== Bacillus subtilis Metalloregulation DNA-binding stress protein (mrgA) [P37960] ==

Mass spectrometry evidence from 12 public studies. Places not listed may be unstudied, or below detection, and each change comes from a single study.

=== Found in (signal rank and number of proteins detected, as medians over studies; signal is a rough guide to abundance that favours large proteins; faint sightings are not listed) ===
- spores and germinating cells	#570 of 1500 (1 study)
- cultured cells	#640 of 1600 (5 studies, 37 to 820)
- spores	#660 of 1500 (2 studies, 390 to 920)
- pellicle biofilm	#990 of 2500 (1 study)

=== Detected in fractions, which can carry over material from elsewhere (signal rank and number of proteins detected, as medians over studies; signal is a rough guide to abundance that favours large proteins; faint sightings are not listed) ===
- cultured cells, cytosol	#210 of 800 (1 study)
- cultured cells, soluble fraction	#440 of 1700 (1 study)

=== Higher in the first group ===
- cytosolic proteins of Bacillus subtilis 168 trp+ grown in Belitsky minimal medium | 1 mM diamide for 1 h vs untreated control | 18x (n=3)
- Bacillus subtilis PY79 wild-type cells | 3% ethanol (60 min) vs untreated | 6.9x (n=3)
- Bacillus subtilis PY79 cells with clean deletion of rsbRA-rsbS and all other stressosome components | 3% ethanol (60 min) vs untreated, in stressosome deletion strain | 6.4x (n=3)
- Bacillus subtilis PY79 cells with stop codons in rsbRA and rsbS and deletion of other stressosome components | 3% ethanol (60 min) vs untreated, in rsbRA/rsbS stop-codon strain | 4x (n=3)
- Bacillus subtilis 168 cells grown in LB | transition phase vs late exponential phase, (p)ppGpp0 ymcA double mutant | 4x (n=4)

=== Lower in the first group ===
- pellicle biofilm of Bacillus subtilis NCIB 3610 | 20 h vs 8 h of biofilm growth | 2x (n=3)
- pellicle biofilm of Bacillus subtilis NCIB 3610 | 32 h vs 8 h of biofilm growth | 1.7x (n=3)
- spores of Bacillus subtilis strain PS533 | moderate high-pressure superdormant spores vs initial dormant spores | 1.5x (n=4)